Title: HMGB3 High mobility group box 3 in Equus caballus

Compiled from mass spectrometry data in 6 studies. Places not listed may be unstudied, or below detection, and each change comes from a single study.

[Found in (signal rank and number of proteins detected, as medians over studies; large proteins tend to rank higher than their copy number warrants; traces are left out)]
endometrium — #920 of 2000 (1 study)
myofibroblasts — #1300 of 3200 (1 study)
articular cartilage — #1500 of 3000 (1 study)
left ventricle — #2000 of 3600 (2 studies, 1600 to 2400)
left atrium — #2100 of 3800 (2 studies, 1900 to 2300)
right ventricle — #2400 of 4600 (1 study)
superficial digital flexor tendon — #2400 of 4600 (1 study)
right atrium — #2300 of 3900 (2 studies, 1800 to 2700)
common digital extensor tendon — #2300 of 3800 (1 study)
deep digital flexor tendon — #2600 of 3900 (1 study)